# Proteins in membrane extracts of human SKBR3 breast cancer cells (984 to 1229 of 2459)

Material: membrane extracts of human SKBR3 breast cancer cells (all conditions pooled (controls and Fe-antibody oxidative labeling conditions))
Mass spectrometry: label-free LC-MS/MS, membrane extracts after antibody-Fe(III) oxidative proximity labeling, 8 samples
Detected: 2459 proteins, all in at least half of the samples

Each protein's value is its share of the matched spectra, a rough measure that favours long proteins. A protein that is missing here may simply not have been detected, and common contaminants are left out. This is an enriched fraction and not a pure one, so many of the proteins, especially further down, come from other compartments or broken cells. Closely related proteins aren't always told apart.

MAGED2 (Melanoma-associated antigen D2): 240 ppm; SLC16A2 (Monocarboxylate transporter 8): 240 ppm; DYNC1I2 (Cytoplasmic dynein 1 intermediate chain 2): 240 ppm; PSMA7 (Proteasome subunit alpha type-7): 240 ppm; PSMB5 (Proteasome subunit beta type-5): 240 ppm; BASP1 (Brain acid soluble protein 1): 240 ppm; EWSR1 (RNA-binding protein EWS): 240 ppm; CD151 (CD151 antigen): 240 ppm; CLCC1 (Chloride channel CLIC-like protein 1): 240 ppm; ST3GAL4 (CMP-N-acetylneuraminate-beta-galactosamide-alpha-2,3-sialyltransferase 4): 240 ppm; GYG1 (Glycogenin-1): 240 ppm; RBM25 (RNA-binding protein 25): 240 ppm; STOM (Stomatin): 240 ppm; HIP1R (Huntingtin-interacting protein 1-related protein): 240 ppm; U2AF2 (Splicing factor U2AF 65 kDa subunit): 240 ppm; PSMB6 (Proteasome subunit beta type-6): 240 ppm; MSH2 (DNA mismatch repair protein Msh2): 240 ppm; TOR1AIP2 (Torsin-1A-interacting protein 2): 230 ppm; G3BP2 (Ras GTPase-activating protein-binding protein 2): 230 ppm; MYO5C (Unconventional myosin-Vc): 230 ppm; BYSL (Bystin): 230 ppm; DAP3 (Small ribosomal subunit protein mS29): 230 ppm; MYO5A (Unconventional myosin-Va): 230 ppm; ARL6IP1 (ADP-ribosylation factor-like protein 6-interacting protein 1): 230 ppm; HSPA1A/HSPA1B (Heat shock 70 kDa protein 1A): 230 ppm; SDHC (Succinate dehydrogenase cytochrome b560 subunit, mitochondrial): 230 ppm; KDM2A (Lysine-specific demethylase 2A): 230 ppm; VTI1B (Vesicle transport through interaction with t-SNAREs homolog 1B): 230 ppm; CORO1B (Coronin-1B): 230 ppm.
KRTCAP2 (Dolichyl-diphosphooligosaccharide--protein glycosyltransferase subunit KCP2): 230 ppm; STXBP3 (Syntaxin-binding protein 3): 230 ppm; CNNM4 (Metal transporter CNNM4): 230 ppm; LAMA5 (Laminin subunit alpha-5): 230 ppm; RAB35 (Ras-related protein Rab-35): 230 ppm; EI24 (Etoposide-induced protein 2.4 homolog): 230 ppm; NBAS (NBAS subunit of NRZ tethering complex): 230 ppm; ZFR (Zinc finger RNA-binding protein): 230 ppm; NCOA5 (Nuclear receptor coactivator 5): 230 ppm; HNRNPA0 (Heterogeneous nuclear ribonucleoprotein A0): 230 ppm; AFDN (Afadin): 230 ppm; ZNF622 (Cytoplasmic 60S subunit biogenesis factor ZNF622): 230 ppm; PSMD1 (26S proteasome non-ATPase regulatory subunit 1): 230 ppm; UQCRH (Cytochrome b-c1 complex subunit 6, mitochondrial): 230 ppm; ATP6V0A1 (V-type proton ATPase 116 kDa subunit a 1): 230 ppm; LYPD3 (Ly6/PLAUR domain-containing protein 3): 230 ppm; ALG5 (Dolichyl-phosphate beta-glucosyltransferase): 230 ppm; MYH14 (Myosin-14): 230 ppm; EEF1D (Elongation factor 1-delta): 230 ppm; NOC2L (Nucleolar complex protein 2 homolog): 230 ppm; KDELR1 (ER lumen protein-retaining receptor 1): 230 ppm; MRPS9 (Small ribosomal subunit protein uS9m): 230 ppm; CNIH4 (Protein cornichon homolog 4): 230 ppm; PNKP (Bifunctional polynucleotide phosphatase/kinase): 230 ppm; RALGAPB (Ral GTPase-activating protein subunit beta): 230 ppm; SDC1 (Syndecan-1): 220 ppm; MYCBP2 (E3 ubiquitin-protein ligase MYCBP2): 220 ppm; TRIP12 (E3 ubiquitin-protein ligase TRIP12): 220 ppm; H2AX (Histone H2AX): 220 ppm.
EIF3B (Eukaryotic translation initiation factor 3 subunit B): 220 ppm; STX6 (Syntaxin-6): 220 ppm; EIF3L (Eukaryotic translation initiation factor 3 subunit L): 220 ppm; RRS1 (Ribosome biogenesis regulatory protein homolog): 220 ppm; ATP5ME (ATP synthase F(0) complex subunit e, mitochondrial): 220 ppm; WDR43 (WD repeat-containing protein 43): 220 ppm; ANLN (Anillin): 220 ppm; CMAS (N-acylneuraminate cytidylyltransferase): 220 ppm; API5 (Apoptosis inhibitor 5): 220 ppm; H2AC21 (Histone H2A type 2-B): 220 ppm; OXSR1 (Serine/threonine-protein kinase OSR1): 220 ppm; PTGES2 (Prostaglandin E synthase 2): 220 ppm; CALM1 (Calmodulin): 220 ppm; SLC25A15 (Mitochondrial ornithine transporter 1): 220 ppm; SKIC3 (Superkiller complex protein 3): 220 ppm; TGFBR1 (TGF-beta receptor type-1): 220 ppm; SLC29A1 (Equilibrative nucleoside transporter 1): 220 ppm; GSTK1 (Glutathione S-transferase kappa 1): 220 ppm; PRSS8 (Prostasin): 220 ppm; SLC25A40 (Mitochondrial glutathione transporter SLC25A40): 220 ppm; MT-ND4 (NADH-ubiquinone oxidoreductase chain 4): 220 ppm; SLC35F6 (Solute carrier family 35 member F6): 220 ppm; SH3BP4 (SH3 domain-binding protein 4): 220 ppm; NUP214 (Nuclear pore complex protein Nup214): 220 ppm; MRS2 (Magnesium transporter MRS2 homolog, mitochondrial): 210 ppm; ALG8 (Dolichyl pyrophosphate Glc1Man9GlcNAc2 alpha-1,3-glucosyltransferase): 210 ppm; TP53I11 (Tumor protein p53-inducible protein 11): 210 ppm; SCYL2 (SCY1-like protein 2): 210 ppm; CLINT1 (Clathrin interactor 1): 210 ppm.
MTFP1 (Mitochondrial fission process protein 1): 210 ppm; DHODH (Dihydroorotate dehydrogenase (quinone), mitochondrial): 210 ppm; MT-ND2 (NADH-ubiquinone oxidoreductase chain 2): 210 ppm; POP1 (Ribonucleases P/MRP protein subunit POP1): 210 ppm; SYNCRIP (Heterogeneous nuclear ribonucleoprotein Q): 210 ppm; SNU13 (NHP2-like protein 1): 210 ppm; YARS2 (Tyrosine--tRNA ligase, mitochondrial): 210 ppm; RRP1B (Ribosomal RNA processing protein 1 homolog B): 210 ppm; SSR3 (Translocon-associated protein subunit gamma): 210 ppm; CLU (Clusterin): 210 ppm; MPC2 (Mitochondrial pyruvate carrier 2): 210 ppm; DHRS13 (Dehydrogenase/reductase SDR family member 13): 210 ppm; CDK1 (Cyclin-dependent kinase 1): 210 ppm; PLCB3 (1-phosphatidylinositol 4,5-bisphosphate phosphodiesterase beta-3): 210 ppm; OCLN (Occludin): 210 ppm; SRPK2 (SRSF protein kinase 2): 210 ppm; CYCS (Cytochrome c): 210 ppm; VAMP3 (Vesicle-associated membrane protein 3): 210 ppm; GOLPH3 (Golgi phosphoprotein 3): 210 ppm; GOLIM4 (Golgi integral membrane protein 4): 210 ppm; RAB25 (Ras-related protein Rab-25): 210 ppm; GOLGA5 (Golgin subfamily A member 5): 210 ppm; MRPL37 (Large ribosomal subunit protein mL37): 210 ppm; CAPZB (F-actin-capping protein subunit beta): 210 ppm; FAM91A1 (Protein FAM91A1): 210 ppm; PSMC1 (26S proteasome regulatory subunit 4): 210 ppm; PKN2 (Serine/threonine-protein kinase N2): 210 ppm; MPDU1 (Mannose-P-dolichol utilization defect 1 protein): 210 ppm; DDX42 (ATP-dependent RNA helicase DDX42): 210 ppm.
MRPS22 (Small ribosomal subunit protein mS22): 210 ppm; RHOB (Rho-related GTP-binding protein RhoB): 210 ppm; ARF6 (ADP-ribosylation factor 6): 210 ppm; MED1 (Mediator of RNA polymerase II transcription subunit 1): 210 ppm; PSMA6 (Proteasome subunit alpha type-6): 210 ppm; MRPS30 (Large ribosomal subunit protein mL65): 210 ppm; SYVN1 (E3 ubiquitin-protein ligase synoviolin): 210 ppm; SNAP23 (Synaptosomal-associated protein 23): 210 ppm; PWP2 (Periodic tryptophan protein 2 homolog): 210 ppm; SLC38A1 (Sodium-coupled neutral amino acid symporter 1): 210 ppm; SNRNP40 (U5 small nuclear ribonucleoprotein 40 kDa protein): 210 ppm; GNAQ (Guanine nucleotide-binding protein G(q) subunit alpha): 210 ppm; PSMC6 (26S proteasome regulatory subunit 10B): 210 ppm; SPNS1 (Protein spinster homolog 1): 210 ppm; RANGAP1 (Ran GTPase-activating protein 1): 210 ppm; NUP98 (Nuclear pore complex protein Nup98-Nup96): 200 ppm; GNAI2 (Guanine nucleotide-binding protein G(i) subunit alpha-2): 200 ppm; RAB11FIP1 (Rab11 family-interacting protein 1): 200 ppm; ATP5F1D (ATP synthase F(1) complex subunit delta, mitochondrial): 200 ppm; PSMD3 (26S proteasome non-ATPase regulatory subunit 3): 200 ppm; PSMB1 (Proteasome subunit beta type-1): 200 ppm; CLDN4 (Claudin-4): 200 ppm; SPRYD7 (SPRY domain-containing protein 7): 200 ppm; PPAN (Suppressor of SWI4 1 homolog): 200 ppm; DIDO1 (Death-inducer obliterator 1): 200 ppm; SRD5A3 (Polyprenal reductase): 200 ppm; GPR89A/GPR89B (Golgi pH regulator A): 200 ppm; ATL2 (Atlastin-2): 200 ppm; MTCH1 (Mitochondrial carrier homolog 1): 200 ppm.
KHSRP (Far upstream element-binding protein 2): 200 ppm; ATP5MK (ATP synthase F(0) complex subunit k, mitochondrial): 200 ppm; LAS1L (Ribosomal biogenesis protein LAS1L): 200 ppm; SCARB1 (Scavenger receptor class B member 1): 200 ppm; PSAP (Prosaposin): 200 ppm; RAB20 (Ras-related protein Rab-20): 200 ppm; B3GAT3 (Galactosylgalactosylxylosylprotein 3-beta-glucuronosyltransferase 3): 200 ppm; TMX3 (Protein disulfide-isomerase TMX3): 200 ppm; ATXN2L (Ataxin-2-like protein): 200 ppm; TMEM97 (Sigma intracellular receptor 2): 200 ppm; CUX1 (Protein CASP): 200 ppm; MARCKS (Myristoylated alanine-rich C-kinase substrate): 200 ppm; LRRC1 (Leucine-rich repeat-containing protein 1): 200 ppm; DOCK9 (Dedicator of cytokinesis protein 9): 200 ppm; NDST1 (Bifunctional heparan sulfate N-deacetylase/N-sulfotransferase 1): 200 ppm; RRAS2 (Ras-related protein R-Ras2): 200 ppm; REPIN1 (DNA-binding protein REPIN1): 200 ppm; DNAJC10 (DnaJ homolog subfamily C member 10): 200 ppm; SPINT2 (Kunitz-type protease inhibitor 2): 200 ppm; RAB27B (Ras-related protein Rab-27B): 200 ppm; NDUFA12 (NADH dehydrogenase [ubiquinone] 1 alpha subcomplex subunit 12): 200 ppm; EPHB3 (Ephrin type-B receptor 3): 200 ppm; RPL38 (Large ribosomal subunit protein eL38): 190 ppm; SUMF2 (Inactive C-alpha-formylglycine-generating enzyme 2): 190 ppm; ARMC10 (Armadillo repeat-containing protein 10): 190 ppm; OSBPL8 (Oxysterol-binding protein-related protein 8): 190 ppm; ETF1 (Eukaryotic peptide chain release factor subunit 1): 190 ppm; CYP1B1 (Cytochrome P450 1B1): 190 ppm; GPR108 (Protein GPR108): 190 ppm.
RAB5B (Ras-related protein Rab-5B): 190 ppm; MRPL17 (Large ribosomal subunit protein bL17m): 190 ppm; PSMC5 (26S proteasome regulatory subunit 8): 190 ppm; ILK (Scaffold protein ILK): 190 ppm; EIF3F (Eukaryotic translation initiation factor 3 subunit F): 190 ppm; RDH10 (Retinol dehydrogenase 10): 190 ppm; CRNKL1 (Crooked neck-like protein 1): 190 ppm; PI4KA (Phosphatidylinositol 4-kinase alpha): 190 ppm; YWHAB (14-3-3 protein beta/alpha): 190 ppm; NDUFS3 (NADH dehydrogenase [ubiquinone] iron-sulfur protein 3, mitochondrial): 190 ppm; MT-ATP8 (ATP synthase F(0) complex subunit 8): 190 ppm; SYMPK (Symplekin): 190 ppm; AGPAT5 (1-acyl-sn-glycerol-3-phosphate acyltransferase epsilon): 190 ppm; PARL (Presenilin-associated rhomboid-like protein, mitochondrial): 190 ppm; SCO1 (Protein SCO1 homolog, mitochondrial): 190 ppm; BAIAP2 (BAR/IMD domain-containing adapter protein 2): 190 ppm; MRPL38 (Large ribosomal subunit protein mL38): 190 ppm; LPCAT2 (Lysophosphatidylcholine acyltransferase 2): 190 ppm; CDS1 (Phosphatidate cytidylyltransferase 1): 190 ppm; DNAJB11 (DnaJ homolog subfamily B member 11): 190 ppm; ST14 (Suppressor of tumorigenicity 14 protein): 190 ppm; RAB13 (Ras-related protein Rab-13): 190 ppm; MACO1 (Macoilin): 190 ppm; BAZ1A (Bromodomain adjacent to zinc finger domain protein 1A): 190 ppm; VTCN1 (V-set domain-containing T-cell activation inhibitor 1): 190 ppm; DRG1 (Developmentally-regulated GTP-binding protein 1): 180 ppm; AP1M2 (AP-1 complex subunit mu-2): 180 ppm; TIMM29 (Mitochondrial import inner membrane translocase subunit Tim29): 180 ppm; TSPAN13 (Tetraspanin-13): 180 ppm.
PSMA5 (Proteasome subunit alpha type-5): 180 ppm; EXOSC10 (Exosome complex component 10): 180 ppm; NUP188 (Nucleoporin NUP188): 180 ppm; PUM3 (Pumilio homolog 3): 180 ppm; NDUFA6 (NADH dehydrogenase [ubiquinone] 1 alpha subcomplex subunit 6): 180 ppm; KIAA2013 (Uncharacterized protein KIAA2013): 180 ppm; ATP6AP2 (Renin receptor): 180 ppm; IQGAP3 (Ras GTPase-activating-like protein IQGAP3): 180 ppm; UBAC2 (Ubiquitin-associated domain-containing protein 2): 180 ppm; CDS2 (Phosphatidate cytidylyltransferase 2): 180 ppm; FAAH (Fatty-acid amide hydrolase 1): 180 ppm; ICMT (Protein-S-isoprenylcysteine O-methyltransferase): 180 ppm; IPO4 (Importin-4): 180 ppm; NPC1 (NPC intracellular cholesterol transporter 1): 180 ppm; COPG2 (Coatomer subunit gamma-2): 180 ppm; SDHB (Succinate dehydrogenase [ubiquinone] iron-sulfur subunit, mitochondrial): 180 ppm; IGSF8 (Immunoglobulin superfamily member 8): 180 ppm; RAB8A (Ras-related protein Rab-8A): 180 ppm; NOP14 (Nucleolar protein 14): 180 ppm; H2BC11/H2BC17/H2BC3/… (Histone H2B type 1-J): 180 ppm; GIT1 (ARF GTPase-activating protein GIT1): 180 ppm; OXA1L (Mitochondrial inner membrane protein OXA1L): 180 ppm; RCL1 (RNA 3'-terminal phosphate cyclase-like protein): 180 ppm; MAP7 (Ensconsin): 180 ppm; RDH14 (Retinol dehydrogenase 14): 180 ppm; RHBDD2 (Rhomboid domain-containing protein 2): 180 ppm; FAM162A (Protein FAM162A): 180 ppm; MDC1 (Mediator of DNA damage checkpoint protein 1): 180 ppm; ITFG1 (T-cell immunomodulatory protein): 180 ppm.
PFKL (ATP-dependent 6-phosphofructokinase, liver type): 180 ppm; CDIPT (CDP-diacylglycerol--inositol 3-phosphatidyltransferase): 180 ppm; HMGN2 (Non-histone chromosomal protein HMG-17): 180 ppm; HACD2 (Very-long-chain (3R)-3-hydroxyacyl-CoA dehydratase 2): 180 ppm; RPL39/RPL39P5 (Large ribosomal subunit protein eL39): 180 ppm; ATP6AP1 (V-type proton ATPase subunit S1): 180 ppm; MRPL15 (Large ribosomal subunit protein uL15m): 180 ppm; RUSF1 (RUS family member 1): 180 ppm; HDAC2 (Histone deacetylase 2): 170 ppm; TPT1 (Translationally-controlled tumor protein): 170 ppm; MRPL3 (Large ribosomal subunit protein uL3m): 170 ppm; NDUFC2 (NADH dehydrogenase [ubiquinone] 1 subunit C2): 170 ppm; NMD3 (60S ribosomal export protein NMD3): 170 ppm; PAM16 (Mitochondrial import inner membrane translocase subunit TIM16): 170 ppm.